ARFGAP3 (ADP-ribosylation factor GTPase-activating protein 3), Bos taurus

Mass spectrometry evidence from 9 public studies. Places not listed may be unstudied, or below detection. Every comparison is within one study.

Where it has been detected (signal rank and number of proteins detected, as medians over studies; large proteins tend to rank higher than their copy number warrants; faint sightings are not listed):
  testis: no. 520 of 4400 (1 study)
  cumulus cells: no. 450 of 2100 (1 study)
  anterior pituitary: no. 1100 of 3800 (1 study)
  arcuate nucleus: no. 1300 of 4300 (1 study)
  corpus luteum: no. 1100 of 1700 (1 study)
  blastocyst: no. 1300 of 2300 (1 study)
  myoblasts: no. 2500 of 4800 (1 study)

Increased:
  estrous cycle day 8-12 vs day 5-7 [corpus luteum of German Fleckvieh dairy cows]: 1.9× (n=8)
  blastocyst vs 8-12 cell stage [pools of 4 in vivo-developed embryos from Holstein donor cows]: quantified only in blastocyst (n=4)

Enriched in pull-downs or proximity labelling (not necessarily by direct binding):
  anti-alpha4s pull-down vs OX8 control antibody pull-down [immunoprecipitates from bovine testis]: 11× (n=4)